# OJ991214_12.17 (OJ991214_12.17 protein) in Oryza sativa

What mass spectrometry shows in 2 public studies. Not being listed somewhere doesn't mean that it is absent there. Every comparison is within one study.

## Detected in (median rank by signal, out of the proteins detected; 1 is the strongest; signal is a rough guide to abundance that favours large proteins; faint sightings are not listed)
* seed	no. 3000 of 6000 (1 study)
* leaf	no. 4000 of 7800 (1 study)

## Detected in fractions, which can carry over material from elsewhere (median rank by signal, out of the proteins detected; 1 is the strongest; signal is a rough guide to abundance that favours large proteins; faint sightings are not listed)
* etiolated seedling, plasma membrane	no. 370 of 1500 (1 study)